== Glycine max LOC100782279 Serine/threonine-protein phosphatase ==

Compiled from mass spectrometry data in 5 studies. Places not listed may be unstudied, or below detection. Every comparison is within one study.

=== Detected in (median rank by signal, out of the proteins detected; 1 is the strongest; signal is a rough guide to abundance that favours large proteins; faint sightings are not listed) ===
- root	rank 930 of 5500 (1 study)
- radicle	rank 1400 of 3100 (1 study)
- alternative protein food	rank 1800 of 4300 (1 study)
- seed	rank 2000 of 3500 (1 study)
- leaf	rank 4500 of 7200 (1 study)